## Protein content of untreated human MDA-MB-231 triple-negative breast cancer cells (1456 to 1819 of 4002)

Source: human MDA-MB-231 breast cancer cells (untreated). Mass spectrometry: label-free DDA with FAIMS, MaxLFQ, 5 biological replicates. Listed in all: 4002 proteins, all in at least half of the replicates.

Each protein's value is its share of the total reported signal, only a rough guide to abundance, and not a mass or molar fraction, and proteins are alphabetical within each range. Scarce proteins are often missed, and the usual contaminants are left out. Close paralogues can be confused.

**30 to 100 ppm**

| gene | name |
| --- | --- |
| AAMDC | Mth938 domain-containing protein |
| ABCF2 | ATP-binding cassette sub-family F member 2 |
| ACAA1 | 3-ketoacyl-CoA thiolase, peroxisomal |
| ACADM | Medium-chain specific acyl-CoA dehydrogenase, mitochondrial |
| ACP1 | Low molecular weight phosphotyrosine protein phosphatase |
| ADAR | Double-stranded RNA-specific adenosine deaminase |
| ADPRS | ADP-ribosylhydrolase ARH3 |
| AHCYL1/AHCYL2 | S-adenosylhomocysteine hydrolase-like protein 1 |
| AJUBA | LIM domain-containing protein ajuba |
| AK3 | GTP:AMP phosphotransferase AK3, mitochondrial |
| ALDH16A1 | Aldehyde dehydrogenase family 16 member A1 |
| ANTXR2 | Anthrax toxin receptor 2 |
| APEH | Acylamino-acid-releasing enzyme |
| APLP2 | Amyloid beta precursor like protein 2 |
| ARL1 | ADP-ribosylation factor-like protein 1 |
| ARMC6 | Armadillo repeat-containing protein 6 |
| ARPC1A | Actin-related protein 2/3 complex subunit 1A |
| ASPH | Aspartyl/asparaginyl beta-hydroxylase |
| ATP5F1E/ATP5F1EP2 | ATP synthase F(1) complex subunit epsilon, mitochondrial |
| ATP6V1B2 | V-type proton ATPase subunit B, brain isoform |
| ATXN2 | Ataxin-2 |
| ATXN2L | Ataxin-2-like protein |
| AXL | Tyrosine-protein kinase receptor UFO |
| BAG3 | BAG family molecular chaperone regulator 3 |
| BAIAP2 | BAR/IMD domain-containing adapter protein 2 |
| BCL2L1 | Bcl-2-like protein 1 |
| BOP1 | Ribosome biogenesis protein BOP1 |
| BRD4 | Bromodomain-containing protein 4 |
| BZW2 | eIF5-mimic protein 1 |
| CALD1 | Caldesmon 1 |
| CAVIN2 | Caveolae-associated protein 2 |
| CBX1 | Chromobox protein homolog 1 |
| CCDC124 | Coiled-coil domain-containing protein 124 |
| CDA | Cytidine deaminase |
| CDC16 | Cell division cycle protein 16 homolog |
| CDC5L | Cell division cycle 5-like protein |
| CHCHD2/CHCHD2P9 | Coiled-coil-helix-coiled-coil-helix domain-containing protein 2 |
| CHP1 | Calcineurin B homologous protein 1 |
| CIAPIN1 | Anamorsin |
| CLIP1 | CAP-Gly domain-containing linker protein 1 |
| CLPB | Mitochondrial disaggregase |
| CLPTM1 | Putative lipid scramblase CLPTM1 |
| CLPTM1L | Lipid scramblase CLPTM1L |
| CLPX | ATP-dependent clpX-like chaperone, mitochondrial |
| CMBL | Carboxymethylenebutenolidase homolog |
| CNOT1 | CCR4-NOT transcription complex subunit 1 |
| CNPY2 | Canopy FGF signaling regulator 2 |
| COPS5 | COP9 signalosome complex subunit 5 |
| COX6B1 | Cytochrome c oxidase subunit 6B1 |
| CPSF3 | Cleavage and polyadenylation specificity factor subunit 3 |
| CPT1A | Carnitine O-palmitoyltransferase 1, liver isoform |
| CRTAP | Cartilage-associated protein |
| CSNK1A1 | Casein kinase I isoform alpha |
| CSNK2B | Casein kinase II subunit beta |
| CST3 | Cystatin-C |
| CST4/CST2 | Cystatin-S |
| CSTF2 | Cleavage stimulation factor subunit 2 |
| CSTF3 | Cleavage stimulation factor subunit 3 |
| CTNNB1 | Catenin beta-1 |
| CTNNBL1 | Beta-catenin-like protein 1 |
| CTR9 | RNA polymerase-associated protein CTR9 homolog |
| CTSC | Dipeptidyl peptidase 1 |
| CUL2 | Cullin-2 |
| CUTA | Protein CutA |
| DBI | Acyl-CoA-binding protein |
| DBNL | Drebrin-like protein |
| DCK | Deoxycytidine kinase |
| DCUN1D1 | DCN1-like protein 1 |
| DDX19A | ATP-dependent RNA helicase DDX19A |
| DDX50 | ATP-dependent RNA helicase DDX50 |
| DDX56 | Probable ATP-dependent RNA helicase DDX56 |
| DHX29 | ATP-dependent RNA helicase DHX29 |
| DLG1 | Disks large homolog 1 |
| DRAP1 | Dr1-associated corepressor |
| DRG1 | Developmentally-regulated GTP-binding protein 1 |
| DSG2 | Desmoglein-2 |
| DSP | Desmoplakin |
| DYNLL1 | Dynein light chain 1, cytoplasmic |
| EBNA1BP2 | Probable rRNA-processing protein EBP2 |
| ECI1 | Enoyl-CoA delta isomerase 1, mitochondrial |
| ECI2 | Enoyl-CoA delta isomerase 2 |
| EIF2AK2 | Interferon-induced, double-stranded RNA-activated protein kinase |
| EIF2B2 | Translation initiation factor eIF2B subunit beta |
| EIF2B5 | Translation initiation factor eIF2B subunit epsilon |
| EIF3J | Eukaryotic translation initiation factor 3 subunit J |
| EIF4G3 | Eukaryotic translation initiation factor 4 gamma 3 |
| EMC2 | ER membrane protein complex subunit 2 |
| EMG1 | Ribosomal RNA small subunit methyltransferase NEP1 |
| EPB41L2 | Band 4.1-like protein 2 |
| ERBIN | Erbin |
| ERCC6L | DNA excision repair protein ERCC-6-like |
| ESAM | Endothelial cell-selective adhesion molecule |
| EWSR1 | RNA-binding protein EWS |
| EXOSC7 | Exosome complex component RRP42 |
| FAF1 | FAS-associated factor 1 |
| FARSA | Phenylalanine--tRNA ligase alpha subunit |
| FHL2 | Four and a half LIM domains protein 2 |
| FKBP5 | Peptidyl-prolyl cis-trans isomerase FKBP5 |
| FKBP8 | Peptidyl-prolyl cis-trans isomerase FKBP8 |
| GABARAP | Gamma-aminobutyric acid receptor-associated protein |
| GGCT | Gamma-glutamylcyclotransferase |
| GMPPB | Mannose-1-phosphate guanylyltransferase catalytic subunit beta |
| GMPR2 | GMP reductase 2 |
| GNA13 | Guanine nucleotide-binding protein subunit alpha-13 |
| GNE | Bifunctional UDP-N-acetylglucosamine 2-epimerase/N-acetylmannosamine kinase |
| GNS | N-acetylglucosamine-6-sulfatase |
| GOLGB1 | Golgin subfamily B member 1 |
| GPAT3 | Glycerol-3-phosphate acyltransferase 3 |
| GPKOW | G-patch domain and KOW motifs-containing protein |
| GPX1 | Glutathione peroxidase 1 |
| GRWD1 | Glutamate-rich WD repeat-containing protein 1 |
| GSDME | Gasdermin-E |
| GSR | Glutathione reductase, mitochondrial |
| GSTK1 | Glutathione S-transferase kappa 1 |
| GSTZ1 | Maleylacetoacetate isomerase |
| GTF2I | General transcription factor II-I |
| GYS1 | Glycogen [starch] synthase, muscle |
| HAGH | Hydroxyacylglutathione hydrolase, mitochondrial |
| HBS1L | HBS1-like protein |
| HGS | Hepatocyte growth factor-regulated tyrosine kinase substrate |
| HSPBP1 | Hsp70-binding protein 1 |
| HTATSF1 | 17S U2 SnRNP complex component HTATSF1 |
| HTRA1 | Serine protease HTRA1 |
| IDH3G | Isocitrate dehydrogenase [NAD] subunit gamma, mitochondrial |
| IFIT5 | Interferon-induced protein with tetratricopeptide repeats 5 |
| IFT25 | Intraflagellar transport protein 25 homolog |
| IGBP1 | Immunoglobulin-binding protein 1 |
| IGF2BP2 | Insulin-like growth factor 2 mRNA-binding protein 2 |
| IGF2BP3 | Insulin-like growth factor 2 mRNA-binding protein 3 |
| IGFBP4 | Insulin-like growth factor-binding protein 4 |
| IKBKG | NF-kappa-B essential modulator |
| ILVBL | 2-hydroxyacyl-CoA lyase 2 |
| IMPA1 | Inositol monophosphatase 1 |
| INPPL1 | Phosphatidylinositol 3,4,5-trisphosphate 5-phosphatase 2 |
| INTS3 | Integrator complex subunit 3 |
| IRF2BP2 | Interferon regulatory factor 2-binding protein 2 |
| IRGQ | Immunity-related GTPase family Q protein |
| ITGA6 | Integrin alpha-6 |
| ITPR3 | Inositol 1,4,5-trisphosphate-gated calcium channel ITPR3 |
| KIF4A | Chromosome-associated kinesin KIF4A |
| KPNA1 | Importin subunit alpha-5 |
| KPNA3 | Importin subunit alpha-4 |
| KPNA4 | Importin subunit alpha-3 |
| L1CAM | Neural cell adhesion molecule L1 |
| LARP4B | La-related protein 4B |
| LIPA | Lysosomal acid lipase/cholesteryl ester hydrolase |
| LPCAT1 | Lysophosphatidylcholine acyltransferase 1 |
| LPP | Lipoma-preferred partner |
| LRBA | Lipopolysaccharide-responsive and beige-like anchor protein |
| LRRFIP1 | Leucine-rich repeat flightless-interacting protein 1 |
| LSM12 | Protein LSM12 |
| LSM14A | Protein LSM14 homolog A |
| LYAR | Cell growth-regulating nucleolar protein |
| MACF1 | Microtubule actin crosslinking factor 1 |
| MAD2L1 | Mitotic spindle assembly checkpoint protein MAD2A |
| MAGED2 | Melanoma-associated antigen D2 |
| MAN2A1 | Alpha-mannosidase 2 |
| MAP1S | Microtubule-associated protein 1S |
| MAP7D1 | MAP7 domain-containing protein 1 |
| MAPK14 | Mitogen-activated protein kinase 14 |
| MCM2 | DNA replication licensing factor MCM2 |
| MCM6 | DNA replication licensing factor MCM6 |
| MCMBP | Mini-chromosome maintenance complex-binding protein |
| MEAK7 | MTOR-associated protein MEAK7 |
| MEPCE | 7SK snRNA methylphosphate capping enzyme |
| METAP2 | Methionine aminopeptidase 2 |
| MGST1 | Microsomal glutathione S-transferase 1 |
| MMUT | Methylmalonyl-CoA mutase, mitochondrial |
| MPHOSPH10 | U3 small nucleolar ribonucleoprotein protein MPP10 |
| MPRIP | Myosin phosphatase Rho-interacting protein |
| MRPL3 | Large ribosomal subunit protein uL3m |
| MRPS22 | Small ribosomal subunit protein mS22 |
| MRPS34 | Small ribosomal subunit protein mS34 |
| MRPS35 | Small ribosomal subunit protein mS35 |
| MSRA | Mitochondrial peptide methionine sulfoxide reductase |
| MTX2 | Metaxin-2 |
| MYO1B | Unconventional myosin-Ib |
| NAGK | N-acetyl-D-glucosamine kinase |
| NCBP1 | Nuclear cap-binding protein subunit 1 |
| NCKAP1 | Nck-associated protein 1 |
| NCOA5 | Nuclear receptor coactivator 5 |
| NDRG3 | Protein NDRG3 |
| NDUFA2 | NADH dehydrogenase [ubiquinone] 1 alpha subcomplex subunit 2 |
| NDUFA4 | Cytochrome c oxidase subunit NDUFA4 |
| NDUFS1 | NADH-ubiquinone oxidoreductase 75 kDa subunit, mitochondrial |
| NFKB1 | Nuclear factor NF-kappa-B p105 subunit |
| NHLRC2 | NHL repeat-containing protein 2 |
| NIT1 | Deaminated glutathione amidase |
| NMD3 | 60S ribosomal export protein NMD3 |
| NOL9 | Polynucleotide 5'-hydroxyl-kinase NOL9 |
| NPC1 | NPC intracellular cholesterol transporter 1 |
| NPTN | Neuroplastin |
| NR2C2AP | Nuclear receptor 2C2-associated protein |
| NRDC | Nardilysin |
| NUCB1 | Nucleobindin-1 |
| NUDT1 | Oxidized purine nucleoside triphosphate hydrolase |
| NUDT2 | Bis(5'-nucleosyl)-tetraphosphatase [asymmetrical] |
| NUFIP2 | FMR1-interacting protein NUFIP2 |
| NUP107 | Nuclear pore complex protein Nup107 |
| NUP214 | Nuclear pore complex protein Nup214 |
| NUP85 | Nuclear pore complex protein Nup85 |
| NUP98 | Nuclear pore complex protein Nup98-Nup96 |
| OCIAD1 | OCIA domain-containing protein 1 |
| OGA | Protein O-GlcNAcase |
| OGT | UDP-N-acetylglucosamine--peptide N-acetylglucosaminyltransferase 110 kDa subunit |
| OPA1 | Dynamin-like GTPase OPA1, mitochondrial |
| OSBP | Oxysterol-binding protein 1 |
| OSBPL9 | Oxysterol-binding protein-related protein 9 |
| OSTF1 | Osteoclast-stimulating factor 1 |
| P3H1 | Prolyl 3-hydroxylase 1 |
| PARVA | Alpha-parvin |
| PBK | Lymphokine-activated killer T-cell-originated protein kinase |
| PCYT1A | Choline-phosphate cytidylyltransferase A |
| PDCD10 | Programmed cell death protein 10 |
| PDE12 | 2',5'-phosphodiesterase 12 |
| PDS5A | Sister chromatid cohesion protein PDS5 homolog A |
| PGAM5 | Serine/threonine-protein phosphatase PGAM5, mitochondrial |
| PGM3 | Phosphoacetylglucosamine mutase |
| PITRM1 | Presequence protease, mitochondrial |
| PLOD2 | Procollagen-lysine,2-oxoglutarate 5-dioxygenase 2 |
| PLRG1 | Pleiotropic regulator 1 |
| PLS1 | Plastin-1 |
| PML | Protein PML |
| PNPO | Pyridoxine-5'-phosphate oxidase |
| PODXL | Podocalyxin |
| POLD1 | DNA polymerase delta catalytic subunit |
| POLE3 | DNA polymerase epsilon subunit 3 |
| POLR2B | DNA-directed RNA polymerase II subunit RPB2 |
| POR | NADPH--cytochrome P450 reductase |
| PPID | Peptidyl-prolyl cis-trans isomerase D |
| PPIF | Peptidyl-prolyl cis-trans isomerase F, mitochondrial |
| PPIH | Peptidyl-prolyl cis-trans isomerase H |
| PPM1F | Protein phosphatase 1F |
| PPP1R12A | Protein phosphatase 1 regulatory subunit 12A |
| PPP1R13L | RelA-associated inhibitor |
| PPP1R18 | Phostensin |
| PPP4C | Serine/threonine-protein phosphatase 4 catalytic subunit |
| PRKAA1 | 5'-AMP-activated protein kinase catalytic subunit alpha-1 |
| PRKACA | cAMP-dependent protein kinase catalytic subunit alpha |
| PRKCA | Protein kinase C alpha type |
| PRKRA | Interferon-inducible double-stranded RNA-dependent protein kinase activator A |
| PRPF40A | Pre-mRNA-processing factor 40 homolog A |
| PRPF6 | Pre-mRNA-processing factor 6 |
| PRPSAP2 | Phosphoribosyl pyrophosphate synthase-associated protein 2 |
| PRRC1 | Protein PRRC1 |
| PRRC2C | Protein PRRC2C |
| PSAP | Prosaposin |
| PSMB8 | Proteasome subunit beta type-8 |
| PSMG2 | Proteasome assembly chaperone 2 |
| PSMG3 | Proteasome assembly chaperone 3 |
| PTBP3 | Polypyrimidine tract-binding protein 3 |
| PUM3 | Pumilio homolog 3 |
| PWP1 | Periodic tryptophan protein 1 homolog |
| QKI | KH domain-containing RNA-binding protein QKI |
| RAB35 | Ras-related protein Rab-35 |
| RAE1 | mRNA export factor RAE1 |
| RANBP3 | Ran-binding protein 3 |
| RAP2B | Ras-related protein Rap-2b |
| RAPH1 | Ras-associated and pleckstrin homology domains-containing protein 1 |
| RASA1 | Ras GTPase-activating protein 1 |
| RBM42 | RNA-binding protein 42 |
| RCN2 | Reticulocalbin-2 |
| REXO2 | Oligoribonuclease, mitochondrial |
| RFC2 | Replication factor C subunit 2 |
| RFC4 | Replication factor C subunit 4 |
| RPP30 | Ribonuclease P protein subunit p30 |
| RUFY1 | RUN and FYVE domain-containing protein 1 |
| SAE1 | SUMO-activating enzyme subunit 1 |
| SAMM50 | Sorting and assembly machinery component 50 homolog |
| SAP18 | Histone deacetylase complex subunit SAP18 |
| SAR1B | Small COPII coat GTPase SAR1B |
| SART1 | U4/U6.U5 tri-snRNP-associated protein 1 |
| SART3 | Spliceosome associated factor 3, U4/U6 recycling protein |
| SCAMP1 | Secretory carrier-associated membrane protein 1 |
| SCCPDH | Saccharopine dehydrogenase-like oxidoreductase |
| SCFD1 | Sec1 family domain-containing protein 1 |
| SCRIB | Protein scribble homolog |
| SEC11A | Signal peptidase complex catalytic subunit SEC11A |
| SEC23IP | SEC23-interacting protein |
| SEC24B | Protein transport protein Sec24B |
| SEC62 | Translocation protein SEC62 |
| SEH1L | Nucleoporin SEH1 |
| SH3GLB1 | Endophilin-B1 |
| SH3KBP1 | SH3 domain-containing kinase-binding protein 1 |
| SLC25A13 | Electrogenic aspartate/glutamate antiporter SLC25A13, mitochondrial |
| SLC25A22 | Mitochondrial glutamate carrier 1 |
| SLC39A7 | Zinc transporter SLC39A7 |
| SLK | STE20-like serine/threonine-protein kinase |
| SMARCA4 | SWI/SNF-related matrix-associated actin-dependent regulator of chromatin subfamily A member 4 |
| SMARCA5 | SWI/SNF-related matrix-associated actin-dependent regulator of chromatin subfamily A member 5 |
| SMARCC1 | SWI/SNF complex subunit SMARCC1 |
| SMNDC1 | Survival of motor neuron-related-splicing factor 30 |
| SMU1 | WD40 repeat-containing protein SMU1 |
| SMYD5 | Protein-lysine N-trimethyltransferase SMYD5 |
| SNRPB2 | U2 small nuclear ribonucleoprotein B'' |
| SNRPC | U1 small nuclear ribonucleoprotein C |
| SOD2 | Superoxide dismutase [Mn], mitochondrial |
| SPAG9 | C-Jun-amino-terminal kinase-interacting protein 4 |
| SPART | Spartin |
| SPR | Sepiapterin reductase |
| SRSF5 | Serine/arginine-rich splicing factor 5 |
| STAM | Signal transducing adapter molecule 1 |
| STK10 | Serine/threonine-protein kinase 10 |
| STK38 | Serine/threonine-protein kinase 38 |
| STT3A | Dolichyl-diphosphooligosaccharide--protein glycosyltransferase subunit STT3A |
| STX7 | Syntaxin-7 |
| STXBP1 | Syntaxin-binding protein 1 |
| STXBP2 | Syntaxin-binding protein 2 |
| SUCLG1 | Succinate--CoA ligase [ADP/GDP-forming] subunit alpha, mitochondrial |
| SUCLG2 | Succinate--CoA ligase [GDP-forming] subunit beta, mitochondrial |
| SUN1 | SUN domain-containing protein 1 |
| TACO1 | Translational activator of cytochrome c oxidase 1 |
| TBC1D13 | TBC1 domain family member 13 |
| TBC1D15 | TBC1 domain family member 15 |
| TBCE | Tubulin-specific chaperone E |
| TCEA1 | Transcription elongation factor A protein 1 |
| TCOF1 | Treacle protein |
| THOC6 | THO complex subunit 6 |
| TJP1 | Tight junction protein 1 |
| TJP2 | Tight junction protein 2 |
| TK1 | Thymidine kinase, cytosolic |
| TMA16 | Translation machinery-associated protein 16 |
| TMEM109 | Voltage-gated monoatomic cation channel TMEM109 |
| TNS3 | Tensin-3 |
| TPM1 | Tropomyosin 1 |
| TPP1 | Tripeptidyl-peptidase 1 |
| TPX2 | Targeting protein for Xklp2 |
| TRIP6 | Thyroid receptor-interacting protein 6 |
| TRIR | Telomerase RNA component interacting RNase |
| TRMT6 | tRNA (adenine(58)-N(1))-methyltransferase non-catalytic subunit TRM6 |
| TSNAX | Translin-associated protein X |
| TTC1 | Tetratricopeptide repeat protein 1 |
| TXNDC9 | Thioredoxin domain-containing protein 9 |
| UACA | Uveal autoantigen with coiled-coil domains and ankyrin repeats |
| UBA2 | SUMO-activating enzyme subunit 2 |
| UBAP2 | Ubiquitin-associated protein 2 |
| UBASH3B | Ubiquitin-associated and SH3 domain-containing protein B |
| UBE2C | Ubiquitin-conjugating enzyme E2 C |
| UBE2H | Ubiquitin-conjugating enzyme E2 H |
| UBE2Z | Ubiquitin-conjugating enzyme E2 Z |
| UBQLN1 | Ubiquilin-1 |
| UBR4 | E3 ubiquitin-protein ligase UBR4 |
| UBXN1 | UBX domain-containing protein 1 |
| UFC1 | Ubiquitin-fold modifier-conjugating enzyme 1 |
| UFD1 | Ubiquitin recognition factor in ER-associated degradation protein 1 |
| UGGT1 | UDP-glucose:glycoprotein glucosyltransferase 1 |
| UNC45A | Protein unc-45 homolog A |
| USP15 | Ubiquitin carboxyl-terminal hydrolase 15 |
| USP7 | Ubiquitin carboxyl-terminal hydrolase 7 |
| VAPB | Vesicle-associated membrane protein-associated protein B/C |
| VPS16 | Vacuolar protein sorting-associated protein 16 homolog |
| VPS45 | Vacuolar protein sorting-associated protein 45 |
| VTA1 | Vacuolar protein sorting-associated protein VTA1 homolog |
| WASF2 | Actin-binding protein WASF2 |
| WBP11 | WW domain-binding protein 11 |
| WBP2 | WW domain-binding protein 2 |
| WDR5 | WD repeat-containing protein 5 |
| WDR77 | Methylosome protein WDR77 |
| XPNPEP1 | Xaa-Pro aminopeptidase 1 |
| XPO5 | Exportin-5 |
| YTHDF2 | YTH domain-containing family protein 2 |
| ZC3H14 | Zinc finger CCCH domain-containing protein 14 |
| ZC3HAV1 | Zinc finger CCCH-type antiviral protein 1 |
| ZNF207 | BUB3-interacting and GLEBS motif-containing protein ZNF207 |